**Cox4i1 – Cytochrome c oxidase subunit 4 isoform 1, mitochondrial, Rattus norvegicus [P10888]**

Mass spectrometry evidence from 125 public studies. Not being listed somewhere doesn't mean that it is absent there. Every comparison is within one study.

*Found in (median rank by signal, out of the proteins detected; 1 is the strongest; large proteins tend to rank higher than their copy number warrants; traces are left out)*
glomerulus — #20 of 6200 (1 study)
kidney tubules — #25 of 5900 (1 study)
cerebellum molecular layer — #31 of 5100 (1 study)
medial prefrontal cortex — #29 of 4500 (1 study)
cerebellar white matter — #39 of 4900 (1 study)
kidney — #36 of 4000 (6 studies, 25 to 240)
cerebral cortex — #40 of 3900 (1 study)
nucleus accumbens — #56 of 5900 (2 studies, 42 to 70)
atrial cardiomyocytes — #50 of 4400 (1 study)
heart left ventricle — #44 of 3000 (6 studies, 16 to 78)
spermatocytes — #59 of 4300 (1 study)
trigeminal ganglion — #72 of 4800 (1 study)
heart — #58 of 2100 (14 studies, middle half 32 to 91)
frontal cortex — #98 of 5800 (2 studies, 58 to 140)
left ventricle — #96 of 5400 (1 study)
spermatids — #86 of 4200 (1 study)
spinal cord — #110 of 5500 (4 studies, 28 to 120)
right ventricle — #85 of 3200 (2 studies, 37 to 130)
heart ventricle — #75 of 2100 (1 study)
lateral septum — #100 of 3800 (1 study)
testis — #91 of 3000 (4 studies, 54 to 420)
muscle — #65 of 1400 (1 study)
cardiomyocytes — #110 of 3500 (4 studies, 8 to 280)
hippocampus — #120 of 4000 (11 studies, middle half 75 to 170)
R28 cells — #130 of 4200 (1 study)
medial amygdala — #130 of 4500 (1 study)
left atrium — #150 of 5600 (1 study)
right atrium — #150 of 5700 (1 study)
primitive heart tube — #170 of 7100 (1 study)
brain — #130 of 3200 (9 studies, middle half 59 to 160)
tibialis anterior muscle — #59 of 640 (1 study)
neocortex — #140 of 3300 (1 study)
primary hepatocytes — #130 of 2200 (1 study)
Sertoli cells — #190 of 4400 (1 study)
heart primordium — #270 of 7200 (1 study)
liver — #180 of 3000 (14 studies, middle half 130 to 270)
submandibular gland — #230 of 4700 (1 study)
skeletal muscle — #180 of 2600 (2 studies, 46 to 310)
plantaris muscle — #120 of 1100 (1 study)
gastrocnemius muscle — #73 of 400 (1 study)
INS-1E cells — #310 of 6300 (2 studies, 220 to 400)
oligodendrocyte precursor cells — #230 of 3400 (1 study)
INS-1 832/13 cells — #240 of 3200 (1 study)
biotube graft — #180 of 1600 (1 study)
cortical neurons — #270 of 3300 (2 studies, 110 to 420)
spinal dorsal horn — #200 of 1700 (1 study)
colon — #210 of 1800 (1 study)
spleen — #250 of 2600 (1 study)
cochlea — #250 of 2000 (1 study)
liver microtissues — #170 of 880 (1 study)
bone marrow mesenchymal stromal cells — #590 of 7300 (1 study)
blood — #290 of 1400 (1 study)
INS-1 cells — #560 of 5000 (1 study)
NR8383 cells — #490 of 3700 (2 studies, 340 to 640)
cardiac fibroblasts — #430 of 2800 (1 study)
RCS cells — #490 of 3400 (1 study)
thymus — #540 of 3800 (1 study)
ependymal cells — #300 of 1100 (1 study)
cardiomyocyte-neuron co-culture — #520 of 2500 (1 study)
astrocytes — #530 of 2200 (2 studies, 510 to 550)
visual cortex — #540 of 1900 (1 study)
lung — #980 of 5100 (3 studies, 360 to 2100)
NR8383 macrophages — #500 of 1300 (1 study)
neurointermediate lobe of pituitary — #1200 of 7400 (2 studies, 1100 to 1400)
skin — #450 of 780 (1 study)
cultured neuronal cells — #1400 of 6300 (1 study)
ovary — #850 of 2400 (1 study)
C6 cells — #600 of 1100 (2 studies, 460 to 740)
prostate — #1400 of 3900 (1 study)
PC12 cells — #1500 of 3600 (1 study)

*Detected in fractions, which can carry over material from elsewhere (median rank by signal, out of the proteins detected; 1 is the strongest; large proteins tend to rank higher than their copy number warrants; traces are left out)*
right ventricle, mitochondria — #10 of 2500 (1 study)
kidney, mitochondria — #11 of 810 (1 study)
INS-1E cells, nucleus — #42 of 9300 (1 study)
spermatids, manchette — #21 of 1700 (1 study)
frontal cortex, synaptosomes — #82 of 6700 (1 study)
hippocampus, synaptosomes — #50 of 2100 (1 study)
striatum, membranes — #85 of 2400 (1 study)
hippocampus, synaptoneurosomes — #130 of 3800 (1 study)
heart, mitochondria — #71 of 790 (1 study)
adrenal cortex, extracellular matrix — #37 of 170 (1 study)
liver, microsomes — #320 of 5400 (1 study)
L6 myoblasts, membranes — #350 of 6200 (1 study)
INS-1E cells, membranes — #440 of 9300 (1 study)
cardiomyocytes, membranes and myofilaments — #240 of 1500 (1 study)
prefrontal cortex, synaptosomes — #260 of 1800 (1 study)
cultured neurons, membranes — #490 of 2300 (1 study)

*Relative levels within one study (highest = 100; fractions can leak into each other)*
left ventricle 100, right ventricle 66, left atrium 37, right atrium 36
heart 100, skeletal muscle 44, kidney 26, brain 24, down to lung 3
kidney 100, skeletal muscle 62, testis 37, lung 14
kidney 100, brain 74, liver 53, testis 43
microvascular fragment spheroids 100, tumor cell spheroids 79, angiotumoroids 34
fractions of INS-1E cells: nucleus 100, whole 15, membranes 6, cytoplasm 1

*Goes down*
angiotumoroid (tumor cells plus microvascular fragments) vs tumor cell spheroid, in angiotumoroids of primary rat breast tumor cells co-cultured with adipose-derived microvascular fragments in low-attachment culture vs spheroids of primary rat breast tumor cells grown in low-attachment culture: 2.4x (n=4)
angiotumoroid (tumor cells plus microvascular fragments) vs microvascular fragment spheroid, in angiotumoroids of primary rat breast tumor cells co-cultured with adipose-derived microvascular fragments in low-attachment culture vs spheroids of rat adipose-derived microvascular fragments grown in low-attachment culture: 2.9x (n=4)
pork protein diet vs casein diet, in liver of male Sprague-Dawley rats: 1.7x (n=10)

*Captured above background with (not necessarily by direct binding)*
UV crosslinking vs no UV, after pacSph labelling, in streptavidin pull-downs of pacSph-labelled sphingolipid-protein complexes from Sgpl1-knockout rat Ins1E cells: 17x (n=4, technical repeats)

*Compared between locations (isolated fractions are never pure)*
cardiac fibroblasts vs cardiomyocytes, in Rattus norvegicus: 2.6x lower (n=3)
cytoplasm vs total lysate, in Rattus norvegicus INS-1E cells: 97x lower (n=3)
membrane fraction vs total lysate, in Rattus norvegicus INS-1E cells: 2.4x lower (n=3)
nucleus vs total lysate, in Rattus norvegicus INS-1E cells: 6x higher (n=3)
kidney vs lung, in Rattus norvegicus: 8.6x higher (n=8, technical repeats)
kidney vs liver, in Rattus norvegicus: 1.7x higher (n=3)
tubules vs glomeruli, after ex vivo perifusion, in Rattus norvegicus: 1.8x higher (n=3)
left atrium vs left ventricle, in heart tissue of rats: 2.7x lower (n=3)
lung vs kidney, in Rattus norvegicus: 7.7x lower (n=4)
skeletal muscle vs liver, both fresh frozen, in Rattus norvegicus: 4.2x higher (n=4)
testis vs kidney, in Rattus norvegicus: 2.6x lower (n=4)